## PF3D7_1001200, Acyl-CoA-binding domain-containing protein 6, Plasmodium falciparum

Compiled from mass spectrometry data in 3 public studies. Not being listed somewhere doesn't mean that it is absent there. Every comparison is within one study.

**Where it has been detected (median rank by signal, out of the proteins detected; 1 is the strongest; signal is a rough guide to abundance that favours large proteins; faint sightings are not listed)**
cultured cells  rank 470 of 3500 (1 study)
asexual blood stage (Plasmodium falciparum with Homo sapiens)  rank 950 of 5900 (1 study)
gametocytes  rank 2700 of 4300 (1 study)

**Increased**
GD1 knockout vs wild type, day 3 — Plasmodium falciparum gametocytes in cultured human red blood cells — 1.6-fold (n=5)

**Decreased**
DPL deletion vs wild type, day 6 — Plasmodium falciparum IGP2 gametocytes in cultured human red blood cells — 1.6-fold (n=4)